adi1, Acireductone dioxygenase in Danio rerio

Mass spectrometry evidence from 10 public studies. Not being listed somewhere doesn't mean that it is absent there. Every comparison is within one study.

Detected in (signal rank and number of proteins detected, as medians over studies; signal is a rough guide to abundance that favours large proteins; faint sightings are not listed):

- larval trunk	rank 370 of 5700 (1 study)
- retina	rank 240 of 1300 (1 study)
- PAC2 cells	rank 1300 of 6400 (1 study)
- embryo	rank 1300 of 5700 (2 studies, 980 to 1600)
- endothelial cells	rank 760 of 2000 (1 study)
- sperm	rank 1900 of 4700 (1 study)
- atrium	rank 2100 of 5300 (1 study)
- larva	rank 2300 of 6000 (1 study)
- ventricle	rank 2400 of 5000 (1 study)
- liver	rank 2600 of 5200 (1 study)